**Mus musculus Gipc2, PDZ domain-containing protein GIPC2**

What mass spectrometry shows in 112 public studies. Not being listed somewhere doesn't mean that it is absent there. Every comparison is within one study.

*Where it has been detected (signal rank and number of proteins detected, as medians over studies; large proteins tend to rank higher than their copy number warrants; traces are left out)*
• kidney tubules | rank 730 of 6100 (2 studies, 540 to 920)
• MH22a cells | rank 850 of 6300 (1 study)
• gastric epithelial cells | rank 720 of 4400 (1 study)
• intestinal crypts | rank 800 of 4100 (1 study)
• intestinal epithelial cells | rank 1100 of 7300 (1 study)
• hepatoma cells | rank 1300 of 8600 (1 study)
• small intestine | rank 980 of 5200 (3 studies, 350 to 1200)
• kidney cortex | rank 600 of 1800 (1 study)
• kidney | rank 1000 of 4800 (28 studies, middle half 840 to 1300)
• cecum | rank 980 of 4200 (1 study)
• abscess interface (Mus musculus with Staphylococcus aureus) | rank 740 of 2200 (1 study)
• small intestine epithelium | rank 1100 of 4200 (2 studies, 570 to 1600)
• large intestine | rank 1500 of 7300 (1 study)
• intestinal organoids | rank 1300 of 4600 (3 studies, 930 to 1800)
• Hepa 1-6 cells | rank 1500 of 6100 (2 studies, 1300 to 1600)
• colonic mucus | rank 770 of 1500 (1 study)
• colon crypt stem cells | rank 830 of 1600 (1 study)
• proximal colon | rank 1600 of 5900 (1 study)
• colon (Mus musculus with Citrobacter rodentium) | rank 1500 of 4700 (1 study)
• distal colon | rank 1600 of 6000 (1 study)
• jejunum | rank 1600 of 5400 (3 studies, 1400 to 3000)
• ileum | rank 1700 of 6100 (1 study)
• colon epithelial cells | rank 1700 of 5800 (4 studies, 1300 to 1900)
• intestine | rank 1700 of 6000 (4 studies, 1100 to 2300)
• colon epithelium (Mus musculus with Citrobacter rodentium) | rank 1800 of 6300 (1 study)
• glomerulus | rank 1500 of 4200 (3 studies, 610 to 2200)
• stomach | rank 2000 of 7700 (3 studies, 1100 to 4900)
• kidney (Mus musculus with Mouse kidney parvovirus) | rank 1100 of 2100 (1 study)
• colon enterocytes | rank 1000 of 1500 (1 study)
• urine | rank 1200 of 2000 (1 study)
• colon | rank 1800 of 4400 (8 studies, middle half 1500 to 2000)
• iKras PDAC cells | rank 2000 of 5100 (1 study)
• pancreatic cancer organoids | rank 2000 of 5100 (1 study)
• Paneth cells | rank 2000 of 4600 (1 study)
• lung | rank 2300 of 6000 (16 studies, middle half 2100 to 2700)
• kidney abscess (Mus musculus with Staphylococcus aureus) | rank 1400 of 2100 (1 study)
• Paneth cells (Mus musculus with Salmonella enterica) | rank 2100 of 4600 (1 study)
• alveolar type 2 cells | rank 1900 of 3700 (1 study)
• cortical thymic epithelial cells | rank 1800 of 2900 (1 study)
• pancreatic cancer cells | rank 3300 of 7100 (1 study)
• small cell lung cancer cells | rank 3200 of 5700 (1 study)
• brain | rank 3500 of 6600 (3 studies, 3000 to 3900)
• lung tumor | rank 3400 of 5500 (1 study)
• pancreas | rank 4200 of 7900 (1 study)
• liver | rank 4200 of 7400 (2 studies, 4000 to 4300)
• lung adenocarcinoma cells | rank 3700 of 5500 (1 study)
• paw skin | rank 4200 of 6900 (2 studies, 4200 to 4300)
• Neuro-2a cells | rank 4500 of 7200 (2 studies, 4200 to 4800)
• embryonic stem cells | rank 4800 of 7700 (2 studies, 4500 to 5100)
• kidney glomerulus | rank 5100 of 8800 (1 study)
• glomeruli | rank 6000 of 9700 (1 study)

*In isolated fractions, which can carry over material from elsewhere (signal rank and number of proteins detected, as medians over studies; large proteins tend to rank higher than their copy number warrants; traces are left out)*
• kidney, nuclear extract | rank 980 of 7200 (1 study)
• lung, nuclear extract | rank 2000 of 7400 (1 study)

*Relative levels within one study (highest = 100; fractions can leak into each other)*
• kidney 100, liver 12, brain 10
• kidney 100, small intestine 56, large intestine 50, stomach 32, down to lung 31
• fractions of 4T1 cells: small extracellular vesicles 100, motile vesicles 48, large extracellular vesicles 33, blebbisomes 16, down to 2800 g pellet 9

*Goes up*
• mini-gut organoids grown from mouse Lgr5+ intestinal stem cells in Matrigel | differentiated enterocyte-like state (Wnt inhibition with IWP-2) vs crypt-like state (Wnt stimulation with CHIR99021) | 2.6× (n=3)
• mini-gut organoids grown in Matrigel from mouse Lgr5+ intestinal stem cells | differentiated (Wnt inhibition, IWP-2) vs crypt-like (Wnt stimulation, CHIR99021) | 2.6× (n=3)
• small intestinal organoids from VillinCreER T2 Cdk8 flox/flox Cdk19 knockout mice | 4-OHT-induced Cdk8 deletion (Cdk8/19 knockout) vs ethanol vehicle | 1.5× (n=3)
• kidney of C57BL/6J mice | 4 weeks vs 1 week of age | 2× (n=10)
• mouse kidney medullary (KM) cells | ethanol vs untreated, in Bbs4 knockout cells | quantified only in Bbs4 KO EtOH (n=3)
• livers of 5-week-old HyD-LIR flox/flox mice | hepatocyte-specific HyD-LIR-Venus expression (Alb-Cre) vs HyD-LIR flox/flox control without Cre | 32×
• liver of mice fed a choline-deficient, L-amino acid-defined, high-fat diet | CGI-58 ASO vs control ASO, both on CDAHFD | 2.3× (n=6)
• livers of adult female mice after 24 h fasting | hepatocyte Tsc1 knockout with RagA GTP vs wild type | 3.3× (n=4)
• liver of mice | liver-specific Lonp1 knockout vs wild type | quantified only in Lonp1 knockout (n=3)
• cytoplasmic fraction of livers from 3-month-old C57BL/6 mice | hepatocyte-specific Atg7 knockout vs control | 35×
• cytoplasmic fraction of livers from 3-month-old C57BL/6 mice | hepatocyte Atg7 knockout with p62 S351A vs control | 8.5×
• liver of mice | high-fat diet vs normal chow diet | 3.3× (n=8)
• paw skin (dermis and epidermis) of C57BL/6J mice | 14-week-old vs 4-week-old females | 1.6× (n=4)

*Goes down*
• EpCAM+ colonic epithelial cells sorted from distal colon of C57BL/6 mice | wild-type C. rodentium-attached cells (6 dpi) vs uninfected | 1.4× (n=3)
• EpCAM+ colonic epithelial cells sorted from distal colon of C57BL/6 mice | CRM12 C. rodentium-attached cells (6 dpi) vs uninfected | 1.3× (n=3)
• EpCAM+ colonic epithelial cells sorted from distal colon of C57BL/6 mice | C. rodentium-attached vs non-attached cells, wild-type infection at 6 dpi | 1.6× (n=3)
• EpCAM+ colonic epithelial cells sorted from distal colon of C57BL/6 mice | C. rodentium-attached vs non-attached cells, CRM12 infection at 6 dpi | 1.4× (n=3)
• kidney of adult mice | unilateral ureteral obstruction vs sham operation | 2.1× (n=5)
• cytoplasmic fraction of livers from 3-month-old C57BL/6 mice | p62 S351A knock-in vs p62 wild type, both with hepatocyte Atg7 knockout | 4.5×
• cytoplasmic fraction of livers from 3-month-old C57BL/6 mice | p62 T352A knock-in vs p62 wild type, both with hepatocyte Atg7 knockout | 45×
• murine T cells | IRE1 knockout vs wild type | 1.5× (n=3)

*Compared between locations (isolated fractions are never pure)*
• extracellular vesicles from mouse 4T1 breast cancer cells | MoVes vs small EVs | 1.9× lower (n=3)
• Mus musculus | abscess interface vs cortex, 10 days post infection | quantified only in Cortex 10 dpi (n=2)
• Mus musculus | cerebellum vs frontal cortex | 1.6× lower (n=8)
• Mus musculus | distal vs proximal colon epithelium | 1.5× lower (n=4)
• Mus musculus | kidney vs brain | 7.3× higher (n=2)
• Mus musculus | kidney vs brain | 9.6× higher (n=2)
• Mus musculus nuclear extract | kidney vs liver, ZT10 | quantified only in Kidney ZT10 (n=3)
• Mus musculus | abscess vs cortex, 4 days post infection | 3.6× lower (n=3)
• Mus musculus nuclear extract | lung vs liver, ZT10 | quantified only in Lung ZT10 (n=3)